# DNA-directed RNA polymerase subunit (polr1a), Danio rerio

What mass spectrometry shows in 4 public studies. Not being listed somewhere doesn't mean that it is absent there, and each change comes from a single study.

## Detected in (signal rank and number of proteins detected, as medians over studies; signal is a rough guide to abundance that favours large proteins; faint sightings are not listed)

* larval trunk  #3300 of 6800 (1 study)
* larva  #3400 of 6000 (1 study)
* PAC2 cells  #3800 of 6400 (1 study)
* embryo  #5200 of 7700 (1 study)

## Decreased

* zebrafish PAC2 embryonic cell line cultured cells | day 28 (late stationary phase) vs day 4 (early exponential phase) | 1.9× (n=3)
* zebrafish PAC2 embryonic cell line cultured cells | day 18 (early stationary phase) vs day 7 (mid-exponential phase) | 1.6× (n=3)